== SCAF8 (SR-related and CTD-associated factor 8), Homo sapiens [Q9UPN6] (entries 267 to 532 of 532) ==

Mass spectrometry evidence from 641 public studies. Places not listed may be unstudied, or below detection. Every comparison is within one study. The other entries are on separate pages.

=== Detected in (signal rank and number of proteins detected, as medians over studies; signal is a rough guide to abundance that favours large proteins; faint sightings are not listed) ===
* mesenchymal stem cells | no. 3100 of 6900 (2 studies, 3000 to 3200)
* HUVEC-CS cells | no. 2900 of 5900 (1 study)
* OMM2.3 cells | no. 2100 of 3300 (1 study)
* naive pluripotent stem cells | no. 2400 of 4300 (1 study)
* cancer cell lines | no. 3100 of 6900 (2 studies, 2200 to 4000)
* urothelial cells (Homo sapiens with BK polyomavirus) | no. 3300 of 7500 (1 study)
* A549-hACE2 cells (Homo sapiens with Severe acute respiratory syndrome coronavirus 2) | no. 3100 of 6700 (1 study)
* Flp-In 293 cells | no. 3300 of 7700 (1 study)
* urothelial cells | no. 3300 of 7500 (1 study)
* bladder cancer cell lines | no. 2600 of 4900 (1 study)
* BLM cells | no. 3300 of 7700 (1 study)
* articular chondrocytes | no. 3200 of 7200 (1 study)
* skin tumor | no. 3100 of 6500 (1 study)
* DU145 cells | no. 3000 of 6200 (2 studies, 2400 to 3600)
* A549-hACE2 cells | no. 3100 of 6700 (1 study)
* A549 cells | no. 3200 of 6900 (17 studies, middle half 2500 to 3900)
* dermal fibroblasts | no. 3000 of 6200 (4 studies, 2400 to 5000)
* renal proximal tubular epithelial cells | no. 3300 of 7500 (1 study)
* exocrine pancreas | no. 3100 of 6700 (1 study)
* THP-1 cells (Homo sapiens with Semliki Forest virus) | no. 2700 of 4900 (1 study)
* HSB-2 cells | no. 2200 of 3300 (1 study)
* HEL cells | no. 2900 of 5500 (1 study)
* Jurkat cells | no. 3300 of 7100 (10 studies, middle half 2400 to 4000)
* SaOS-2 cells | no. 2800 of 5400 (2 studies, 1900 to 3700)
* renal proximal tubular epithelial cells (Homo sapiens with BK polyomavirus) | no. 3400 of 7500 (1 study)
* SK-MEL-147 cells | no. 3500 of 8000 (1 study)
* U251 cells | no. 3200 of 6600 (2 studies, 2700 to 3600)
* MM.1S cells | no. 3200 of 6800 (5 studies, 2000 to 4500)
* HLE-B3 cells | no. 2700 of 4600 (1 study)
* NCI-H1650 cells | no. 2300 of 3300 (1 study)
* T cells | no. 2800 of 5100 (3 studies, 2500 to 2900)
* cultured adipocytes | no. 3000 of 6000 (1 study)
* T2 cells | no. 2700 of 4700 (1 study)
* LPS141 cells | no. 3500 of 8200 (1 study)
* H4 cells | no. 2800 of 5100 (1 study)
* head and neck squamous cell carcinoma tumor | no. 3800 of 9200 (1 study)
* MIA PaCa-2 cells | no. 3100 of 6100 (8 studies, middle half 2400 to 3400)
* THP-1 macrophages | no. 2900 of 5500 (5 studies, 1800 to 3200)
* Huh7 cells (Homo sapiens with SARS coronavirus) | no. 3200 of 6500 (1 study)
* HFF-1 cells (Homo sapiens with Human betaherpesvirus 5) | no. 2900 of 5100 (1 study)
* SK-MEL-2 cells | no. 3600 of 8000 (1 study)
* SW1463 cells | no. 3700 of 8600 (1 study)
* midbrain organoids | no. 3200 of 6300 (1 study)
* LNCaP cells | no. 3500 of 7700 (2 studies, 2600 to 4500)
* DAOY cells | no. 3100 of 5900 (2 studies, 3000 to 3200)
* SW480 cells | no. 3400 of 7200 (6 studies, 2600 to 4400)
* MCF10A cells | no. 3500 of 7400 (3 studies, 3400 to 4300)
* BT-20 cells | no. 3700 of 8100 (1 study)
* NIH:OVCAR-3 cells | no. 2900 of 4900 (1 study)
* A-498 cells | no. 3500 of 7400 (1 study)
* OVCAR-8 cells | no. 3300 of 6300 (2 studies, 2800 to 3700)
* RD cells | no. 3600 of 7700 (2 studies, 3500 to 3700)
* aortic endothelial cells | no. 3800 of 8600 (1 study)
* HFFF2 cells (Homo sapiens with Human betaherpesvirus 5) | no. 3400 of 6800 (1 study)
* kidney organoids | no. 2400 of 3500 (1 study)
* RCC4 cells | no. 3300 of 6300 (1 study)
* QBI-293 cells | no. 3400 of 7000 (1 study)
* Calu-3 cells | no. 3600 of 7400 (2 studies)
* HBEC3-KT cells | no. 2800 of 4600 (1 study)
* QH cells | no. 2500 of 3500 (1 study)
* MelJuSo cells | no. 2900 of 5000 (2 studies, 2200 to 3700)
* GAMG cells | no. 3500 of 7000 (2 studies, 2700 to 4200)
* valve interstitial cells | no. 3600 of 7600 (1 study)
* OV81.2 cells | no. 3500 of 7200 (1 study)
* OECM-1 cells | no. 3400 of 6700 (1 study)
* glioma stem cells | no. 3800 of 8500 (2 studies, 3200 to 4400)
* iPSC-derived cardiomyocyte differentiation culture | no. 2800 of 4400 (1 study)
* cervical squamous cell carcinoma cells | no. 3300 of 6300 (1 study)
* brain endothelial cells | no. 3900 of 8500 (1 study)
* pancreas | no. 3100 of 5400 (2 studies, 2300 to 3900)
* PEO1 cells | no. 3300 of 6300 (1 study)
* iPSC-derived microglia | no. 3500 of 6700 (2 studies, 3200 to 3700)
* Calu-3 cells (Homo sapiens with Severe acute respiratory syndrome coronavirus 2) | no. 3700 of 7400 (3 studies, 2300 to 3700)
* BT40 cells | no. 2900 of 4600 (1 study)
* HEK293 Flp-In cells | no. 3900 of 8400 (1 study)
* ES-2 cells | no. 3000 of 4800 (1 study)
* brain microvascular endothelial cells | no. 3500 of 6500 (2 studies, 2700 to 4200)
* kidney endothelial cells | no. 4000 of 8500 (1 study)
* HUVEC | no. 3700 of 7500 (4 studies, 2700 to 4000)
* peripheral blood leukemia cells | no. 3200 of 5600 (3 studies, 2600 to 3300)
* synovial fibroblasts | no. 3300 of 6000 (1 study)
* LX-2 cells | no. 3700 of 7300 (2 studies)
* CD8+ CAR-T cells | no. 3400 of 6400 (1 study)
* granulosa cells | no. 2900 of 4600 (1 study)
* telencephalic organoids | no. 3300 of 5900 (1 study)
* Ewing sarcoma xenograft tumors (Homo sapiens with Mus musculus) | no. 3200 of 5600 (1 study)
* SK-OV-3 cells | no. 3000 of 4900 (2 studies, 2800 to 3300)
* ERα-CALUX cells | no. 3000 of 4700 (1 study)
* tumor | no. 3500 of 6200 (1 study)
* breast tumor | no. 3100 of 4900 (3 studies, 2400 to 3400)
* BE(2)-C cells | no. 3300 of 5400 (2 studies, 2300 to 4200)
* lung endothelial cells | no. 4100 of 8500 (1 study)
* colorectal adenoma | no. 3500 of 6300 (2 studies, 2900 to 4100)
* iPSC-derived dopaminergic neurons | no. 4200 of 8800 (1 study)
* NCI-H1975 cells | no. 4000 of 7900 (1 study)
* GP2d cells | no. 3500 of 6200 (1 study)
* retinal pigment epithelium | no. 3800 of 7100 (1 study)
* kidney tubulointerstitium | no. 3700 of 6800 (1 study)
* liver | no. 3800 of 7000 (3 studies, 2600 to 4700)
* LGG275 astrocytoma cells | no. 3300 of 5300 (1 study)
* LS174T cells | no. 3100 of 4700 (2 studies, 2400 to 3800)
* OV231 cells | no. 3800 of 7200 (1 study)
* Caco-2 cells (Homo sapiens with Severe acute respiratory syndrome coronavirus 2) | no. 3300 of 5200 (3 studies, 2500 to 3400)
* transplanted colon organoids | no. 3700 of 6700 (1 study)
* NCI-H2030 cells | no. 4000 of 7900 (1 study)
* N/TERT keratinocytes | no. 3100 of 4700 (1 study)
* peripheral blood AML blasts | no. 3400 of 5500 (1 study)
* KURAMOCHI cells | no. 3300 of 5100 (1 study)
* AMO-1 cells | no. 3300 of 5300 (1 study)
* liver sinusoidal endothelial cells | no. 3800 of 6800 (1 study)
* induced hepatocytes | no. 3500 of 5900 (1 study)
* liver endothelial cells | no. 4200 of 8400 (1 study)
* NCI-H292 cells | no. 3600 of 6000 (1 study)
* cortical organoids | no. 3400 of 5400 (2 studies, 3400 to 3500)
* pancreatic stroma | no. 3400 of 5300 (1 study)
* cardiac endothelial cells | no. 4300 of 8400 (1 study)
* astrocytes (Homo sapiens with Human immunodeficiency virus 1 with Severe acute respiratory syndrome coronavirus 2) | no. 3500 of 5600 (1 study)
* Caco-2 cells | no. 3400 of 5200 (3 studies, 1700 to 3400)
* H460 cells | no. 3800 of 6500 (1 study)
* A549-ACE2 cells (Homo sapiens with Severe acute respiratory syndrome-related coronavirus) | no. 3500 of 5700 (1 study)
* endothelial colony forming cells | no. 4300 of 8300 (1 study)
* AC16 cells | no. 3800 of 6500 (2 studies, 3600 to 4000)
* dentate gyrus | no. 3300 of 4900 (1 study)
* colorectal tumor | no. 4800 of 10000 (1 study)
* lung | no. 4700 of 9800 (2 studies, 4600 to 4800)
* bone marrow mesenchymal stromal cells | no. 3700 of 5800 (1 study)
* iPSC-derived astrocytes | no. 4000 of 6900 (2 studies, 3500 to 4600)
* astrocytes | no. 3600 of 5600 (1 study)
* astrocytes (Homo sapiens with Severe acute respiratory syndrome coronavirus 2) | no. 3600 of 5600 (1 study)
* ovarian tumor | no. 4200 of 7300 (1 study)
* T47D cells | no. 3800 of 5900 (3 studies, 2300 to 4100)
* peripheral blood mononuclear cells | no. 3900 of 6300 (3 studies, 3000 to 4200)
* bronchial epithelial cells | no. 3600 of 5500 (1 study)
* bronchial epithelial cells (Homo sapiens with Severe acute respiratory syndrome-related coronavirus) | no. 3700 of 5400 (1 study)
* mobilized peripheral blood CD34+ cells | no. 4600 of 8300 (1 study)
* microglia | no. 4300 of 7200 (1 study)
* blood outgrowth endothelial cells | no. 4600 of 8300 (1 study)
* A549 cells (Homo sapiens with Human adenovirus C serotype 5) | no. 3800 of 5600 (1 study)
* MEG-01 cells | no. 4400 of 7300 (2 studies, 4100 to 4600)
* leukemic stem/progenitor cells | no. 4600 of 7800 (1 study)
* colon goblet cells | no. 4300 of 6800 (1 study)
* metastatic pancreatic ductal adenocarcinoma tumor | no. 4500 of 7000 (1 study)
* cultured cancer cells | no. 4900 of 8300 (1 study)
* cancer-associated fibroblasts | no. 4300 of 6400 (1 study)
* BJ-5ta cells | no. 4400 of 6400 (1 study)
* PSN1 cells | no. 5300 of 8900 (1 study)
* placenta barrier model | no. 4900 of 7200 (1 study)
* mesangial cells | no. 4800 of 6800 (1 study)
* prostate cancer organoids | no. 4900 of 7100 (1 study)

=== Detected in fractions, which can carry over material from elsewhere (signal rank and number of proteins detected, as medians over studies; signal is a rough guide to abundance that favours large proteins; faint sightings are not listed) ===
* HEK293F cells, nucleus | no. 450 of 5100 (1 study)
* HEK293T cells, SEC61b-positive ER membrane vesicles | no. 340 of 1700 (1 study)
* Huh7 cells, nucleus | no. 560 of 4200 (1 study)
* BLaER1 cells, chromatin | no. 1100 of 4800 (1 study)
* BEAS-2B cells, nucleus | no. 930 of 3600 (1 study)
* fibroblasts, nucleus (Homo sapiens with Murine respirovirus) | no. 1400 of 6600 (1 study)
* fibroblasts, nucleus | no. 1400 of 6600 (1 study)
* HEK293T cells, REEP5-positive ER membrane vesicles | no. 1100 of 3700 (1 study)
* naive pluripotent stem cells, chromatin | no. 1400 of 5600 (1 study)
* Huh7 cells, cytoplasm | no. 1500 of 5700 (1 study)

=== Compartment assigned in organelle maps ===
* nucleus | U2OS cells, NCI-H1568 cells, NCI-H1975 cells, NCI-H2009 cells, NCI-H727 cells, Flp-In 293 cells, MRC-5 cells, HEK293 cells, SGBS preadipocytes, CFBE41o- cells

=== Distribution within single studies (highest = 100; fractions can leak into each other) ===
* HCC1599 cells 100, MDA-MB-453 cells 80, MDA-MB-468 cells 66, SUM185PE cells 64, down to HCC2157 cells 36
* UT-7 cells 100, THP-1 cells 98, MM6 cells 84, KG-1a cells 78, down to ML-2 cells 36
* RPMI-7951 cells 100, A375 cells 84, SK-MEL-3 cells 77, SK-MEL-1 cells 66, down to G-361 cells 49
* HEK293T cells 100, CAL-33 cells 74, Jurkat cells 50, SK-N-AS cells 41
* stromal vascular fraction 100, adipocytes 28
* SNU-182 cells 100, Huh7 cells 88, HuH-6 cells 82, HepG2 cells 80, down to SNU-387 cells 43
* K562 cells 100, BLM cells 78, MCF7 cells 74, LPS141 cells 74, down to Jurkat cells 49
* MIA PaCa-2 cells 100, PANC-1 cells 85, SW1990 cells 82, Panc 10.05 cells 54, down to HPAC cells 49
* SNU-182 cells 100, Huh7 cells 88, Huh-6 cells 82, HepG2 cells 81, down to SNU-387 cells 42
* fractions of neural stem cells: nucleus 100, whole 41, cytosol 34
* fractions of HEK293T cells: REEP5-positive ER membrane vesicles 100, whole 76, microsomes 53
* fractions of HEK293T cells: SEC61b-positive ER membrane vesicles 100, whole 22, microsomes 11

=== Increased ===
* triple-negative breast tumor vs matched adjacent non-tumor tissue [surgically resected breast tissue from patients with triple-negative breast cancer]: 3.4-fold (n=9)
* heat shock vs control [crude chromatin fraction of human HEK293 cells]: 1.8-fold (n=3)
* heat shock followed by recovery vs control [crude chromatin fraction of human HEK293 cells]: 1.6-fold (n=3)
* HNF4A DNA-binding domain deletion vs wild type, at day 9 [hepatic progenitor cells (day 9 of differentiation) derived from human embryonic stem cells]: 1.6-fold (n=4)
* iPSC 201B7 vs parental dermal fibroblasts [human induced pluripotent stem cells 201B7 vs human dermal fibroblasts HDF1388 in culture]: 2.8-fold (n=3)
* HSV-1 (MOI 1, 5 days) vs mock infection [human iPSC-derived (KOLF2.1J) neurons differentiated for 21 days]: 1.5-fold (n=3)
* large cell neuroendocrine carcinoma vs adenocarcinoma [early-stage non-small cell lung cancer tumours]: 1.4-fold (n=10)
* fixed for 20 min (1) vs fresh [single human RKO cells]: 1.5-fold (n=17)

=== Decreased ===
* RTCB knockout vs non-targeting control, both pre-treated with interferon alpha [human A549 lung adenocarcinoma cells pre-treated with interferon alpha]: 1.6-fold (n=4)
* osteogenic induction for 14 days vs growth medium (day 0), mock control cells [human ASC/TERT1 adipose-derived mesenchymal stem cells carrying an empty vector]: 1.6-fold (n=3)
* EBV infection (4 days) vs uninfected [primary B cells isolated from human peripheral blood and cultured]: 1.3-fold (n=3)
* EBV infection (7 days) vs uninfected [primary B cells isolated from human peripheral blood and cultured]: 1.4-fold (n=3)
* EBV infection (14 days) vs uninfected [primary B cells isolated from human peripheral blood and cultured]: 1.4-fold (n=3)
* EBV infection (28 days) vs uninfected [primary B cells isolated from human peripheral blood and cultured]: 1.6-fold (n=3)
* cortical organoids (IDMA medium) vs undifferentiated iPSCs [10-week cortical organoids differentiated from human induced pluripotent stem cells vs human induced pluripotent stem cells (UCLiOO017-A-1 line)]: 4-fold (n=3)
* 5 µM FRB44 vs untreated [patient-derived GNS166 glioma stem cells cultured as adherent neural stem cell cultures]: 1.9-fold (n=4)
* 5 µM FRB56 vs untreated [patient-derived GNS166 glioma stem cells cultured as adherent neural stem cell cultures]: 1.6-fold (n=4)
* gefitinib-resistant HCC827/GR vs parental HCC827 [human HCC827 lung adenocarcinoma cells]: 1.5-fold (n=3)
* MVA infection (12 h) vs mock-infected [human HFFF-TERT telomerase-immortalised foreskin fibroblasts]: 1.5-fold (n=2)
* MVA infection (18 h) vs mock-infected [human HFFF-TERT telomerase-immortalised foreskin fibroblasts]: 1.7-fold (n=2)
* induced hepatocytes vs iPSCs, both control [induced hepatocytes differentiated from human iPSCs in culture vs human induced pluripotent stem cells]: 1.8-fold (n=5)
* Ngn2-induced neurons (18 days) vs hiPSCs [human hiPSC-derived Ngn2-induced neurons vs human hiPSCs]: 2.7-fold (n=2)
* day 14 of neuronal induction vs undifferentiated iPSCs [human iPSC-derived cells carrying doxycycline-inducible NGN2, cultured feeder-free]: 1.6-fold (n=3)
* day 17 of differentiation vs day 0 [human induced pluripotent stem cells differentiated into keratinocytes in culture]: 1.9-fold (n=5)
* day 14 of neuronal differentiation vs undifferentiated iPSCs [human KOLF2.1J iPSCs differentiated into neurons in culture]: 1.9-fold (n=5)
* day 21 of neuronal differentiation vs undifferentiated iPSCs [human KOLF2.1J iPSCs differentiated into neurons in culture]: 2.2-fold (n=5)
* day 28 of neuronal differentiation vs undifferentiated iPSCs [human KOLF2.1J iPSCs differentiated into neurons in culture]: 2.5-fold (n=5)
* day 5 vs day 0 of doxycycline-induced NGN3 differentiation [human NGN3-inducible iPSC-derived neurons (NGN3m line) differentiated in culture]: 1.8-fold (n=3)
* day 5 vs day 3 of doxycycline-induced NGN3 differentiation [human NGN3-inducible iPSC-derived neurons (NGN3m line) differentiated in culture]: 1.8-fold (n=3)
* day 11 of differentiation vs day 0 iPSCs [human Ff-I01 iPSCs differentiated into hepatocyte-like cells in 2D culture]: 1.4-fold (n=3)
* day 13 of differentiation vs day 0 iPSCs [human Ff-I01 iPSCs differentiated into hepatocyte-like cells in 2D culture]: 1.8-fold (n=3)
* day 17 of differentiation vs day 0 iPSCs [human Ff-I01 iPSCs differentiated into hepatocyte-like cells in 2D culture]: 2.8-fold (n=2)
* day 21 of differentiation vs day 0 iPSCs [human Ff-I01 iPSCs differentiated into hepatocyte-like cells in 2D culture]: 2.7-fold (n=3)
* LNCaP prostate cancer cells vs benign RWPE-1 cells, both in MEM [human LNCaP prostate cancer cells vs human RWPE-1 benign prostate epithelial cells]: 2.7-fold (n=3)
* palbociclib (7 days) vs DMSO, in serum-containing medium [human MDA-MB-231 breast cancer cells]: 1.8-fold (n=2)
* palbociclib (7 days) vs DMSO, serum-free medium for the last 24 h [human MDA-MB-231 breast cancer cells]: 1.7-fold (n=3)
* dexamethasone plus spironolactone 10 µM vs solvent control [human MM1.S multiple myeloma cells]: 2-fold (n=4)
* dexamethasone plus spironolactone 10 µM vs dexamethasone alone [human MM1.S multiple myeloma cells]: 2-fold (n=4)
* day 59 duct-like organoids vs day 13 pancreatic progenitors [pancreatic cells differentiated in vitro from human embryonic stem cell line HUES8]: 1.5-fold (n=3)
* PC3 prostate cancer cells vs benign RWPE-1 cells, both in MEM [human PC3 prostate cancer cells vs human RWPE-1 benign prostate epithelial cells]: 1.9-fold (n=3)
* doxycycline-induced EWSR1-FLI1 knockdown vs untreated [human POE Ewing sarcoma cells with doxycycline-inducible EWSR1-FLI1 shRNA]: 1.7-fold (n=3)
* day 8 vs day 0 of neuronal induction, 2D culture [human ReNcell neural stem cells differentiated into neurons]: 1.4-fold (n=2)
* day 18 vs day 0 of neuronal induction, 2D culture [human ReNcell neural stem cells differentiated into neurons]: 1.6-fold (n=2)
* palbociclib 6 days vs 2 days [human RPE1 cells arrested in G1 with palbociclib]: 1.3-fold (n=3)
* 20 nm ammonium gold nanoparticles (15 µg/mL, 24 h) vs untreated [undifferentiated human THP-1 monocytic cells]: 1.7-fold (n=3)
* DON vs untreated [human U1 promonocytic cells latently infected with HIV-1]: 1.4-fold (n=3)
* DON plus prostratin vs untreated [human U1 promonocytic cells latently infected with HIV-1]: 1.3-fold (n=3)
* H2O2 (60 min) vs untreated [chromatin fraction of human U2OS cells]: 1.6-fold (n=4)
* DON vs untreated [human U937 promonocytic cells]: 1.4-fold (n=3)
* DON plus prostratin vs untreated [human U937 promonocytic cells]: 1.5-fold (n=3)
* aging vs control [human WI-38 fibroblast cells]: 2.3-fold

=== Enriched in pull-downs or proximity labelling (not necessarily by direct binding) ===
* StcE E447D pull-down vs unenriched lysate [StcE E447D mucin pull-downs from human Capan-2 pancreatic cancer cell lysate vs human Capan-2 pancreatic cancer cell lysate]: 27-fold (n=3)
* BirA*-CAPAM pull-down vs BirA* alone [streptavidin BioID pull-downs from human HEK293 T-REx Flp-In cells]: 3.9-fold (n=3)
* BirA*-CAPAM pull-down vs NLS-BirA* [streptavidin BioID pull-downs from human HEK293 T-REx Flp-In cells]: 4.4-fold (n=3)
* BioID-Myc-EYA4 pull-down vs BioID-Myc alone [streptavidin pull-downs of biotinylated proteins from human HEK293T cells expressing BioID-Myc constructs]: 3.1-fold (n=4)
* TurboID-FOXD1 pull-down vs TurboID alone [streptavidin pull-downs from human 293T cells expressing TurboID]: 6.7-fold (n=3)
* TurboID-FOXI1 pull-down vs TurboID alone [streptavidin pull-downs from human 293T cells expressing TurboID]: quantified only in FOXI1 bait (n=3)
* TurboID-FOXN4 pull-down vs TurboID alone [streptavidin pull-downs from human 293T cells expressing TurboID]: quantified only in FOXN4 bait (n=3)
* VPS72 antibody IP vs GFP antibody IP [native mononucleosome chromatin immunoprecipitates from human HEK293T cells]: quantified only in VPS72 IP (n=2)
* IRF9-TurboID vs TurboID-GFP, both with IFN-α2 for 120 min [streptavidin pull-downs of biotinylated proteins from human MRC-5/hTERT lung fibroblasts expressing TurboID fusions]: 5.6-fold (n=3)
* HA-RPB3 pull-down vs untagged control pull-down [anti-HA pull-downs of the chromatin fraction from human U2OS SPT6-AID cells]: 2.7-fold (n=3)
* myc-BirA*-TLE1 proximity labelling vs myc-BirA* alone [streptavidin pull-downs from human U2OS cells expressing myc-BirA* constructs]: 5.9-fold (n=2)
* myc-BirA*-TLE3 proximity labelling vs myc-BirA* alone [streptavidin pull-downs from human U2OS cells expressing myc-BirA* constructs]: 16-fold (n=2)
* TurboID-TAp53β pull-down vs TurboID alone [streptavidin pull-downs from human U2OS Flp-In T-REx cells expressing TurboID fusions, induced with tetracycline for 24 h]: 3.2-fold (n=3)

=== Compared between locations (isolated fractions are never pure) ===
* primary adipocytes vs stromal vascular fraction [Homo sapiens]: 3.5-fold lower (n=7)
* blood outgrowth endothelial cells vs umbilical vein endothelial cells, both untreated [Homo sapiens]: 1.8-fold lower (n=3)
* membrane/organelle fraction vs cytosol, resting cells [Homo sapiens CD4+ T cells]: 2.7-fold higher (n=3)
* nucleus vs cytoplasm in mock-infected cells [Homo sapiens cultured cells]: 7.3-fold higher (n=4)
* foreskin fibroblasts vs H9 embryonic stem cells [Homo sapiens]: 1.4-fold lower (n=3)
* foreskin fibroblasts vs HS980 embryonic stem cells [Homo sapiens]: 1.3-fold lower (n=3)
* nuclear vs cytoplasmic fraction, mock-infected [Homo sapiens foreskin fibroblasts]: 4.6-fold higher (n=3)
* HCT116 vs HCT15 cells, both with BSA vehicle [Homo sapiens]: 1.6-fold lower (n=6)
* nuclear fraction vs cytoplasmic fraction [Homo sapiens HEK293F cells]: 7.6-fold higher (n=4)
* microsomes vs cell lysate [human HEK293T cells expressing cleavable epitope-tagged REEP5]: 1.5-fold lower (n=3)
* microsomes vs cell lysate [human HEK293T cells expressing cleavable epitope-tagged SEC61b]: 1.9-fold lower (n=3)
* HUVECs vs iPSCs [Homo sapiens]: 2.5-fold lower (n=3)
* CD44-negative GLAST-negative oligodendrocyte-like cells vs CD44-positive GLAST-positive astrocyte-like cells [sorted cells of the IDH1-mutant astrocytoma-derived line LGG275 after growth factor withdrawal]: 1.7-fold higher (n=3)
* nucleus vs whole cell input [human neural stem cells]: 2.2-fold higher (n=4)
* nucleus vs cytosol [human neural stem cells]: 2.6-fold higher (n=4)
* SCC-25 cells vs HSC-6 cells [Homo sapiens]: 1.9-fold higher (n=3)
* whole adipose tissue vs stromal vascular fraction [Homo sapiens]: 1.7-fold lower (n=7)

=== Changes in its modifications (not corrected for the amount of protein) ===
* K999 acetylation (Q9UPN6): MS-275 (3 µM, 24 h) vs untreated [human HAP1 cells]: 1.8-fold lower (n=3)
* S273 phosphorylation (Q9UPN6): vvDD-IL2 vaccinia virus infection vs mock [human PANC-1 pancreatic carcinoma cells]: 1.6-fold higher (n=4)
* S447 phosphorylation (Q9UPN6): okadaic acid vs untreated [human retinal pigment epithelial cells]: 1.6-fold lower (n=3)
* S447 phosphorylation (Q9UPN6): SCF (8 min) vs untreated [human skin-derived mast cells cultured from skin]: 5.9-fold lower (n=3)
* S617 phosphorylation (Q9UPN6): activation for 6 h vs unstimulated [human Jurkat T cells]: 1.6-fold lower (n=3)
* S617 phosphorylation (Q9UPN6): 2 µM rosiglitazone vs solvent control [differentiated human SGBS adipocytes at day 12]: 1.7-fold lower (n=4)
* S617 phosphorylation (Q9UPN6): differentiated adipocytes (solvent) vs preadipocytes [differentiated human SGBS adipocytes at day 12 vs human SGBS preadipocytes]: 1.6-fold lower (n=4)
* S73 phosphorylation (Q9UPN6): additional 10% serum (10 min) vs untreated [human SU-DHL-4 cells]: 17-fold higher (n=4)
* S779 phosphorylation (Q9UPN6): okadaic acid vs untreated [human retinal pigment epithelial cells]: 2-fold higher (n=3)
* S779 phosphorylation (Q9UPN6): TNF (15 min) vs untreated [human U937 cells (control clones)]: 3.6-fold higher (n=7)
* T611 phosphorylation (Q9UPN6): differentiated adipocytes (solvent) vs preadipocytes [differentiated human SGBS adipocytes at day 12 vs human SGBS preadipocytes]: 1.9-fold lower (n=4)
* T615 phosphorylation (Q9UPN6): cisplatin for 24 h vs untreated, V5-CT45 cells [human OVCAR5 ovarian cancer cells]: 2.4-fold higher (n=4)
* T619 phosphorylation (Q9UPN6): 2 µM rosiglitazone vs solvent control [differentiated human SGBS adipocytes at day 12]: 1.8-fold lower (n=4)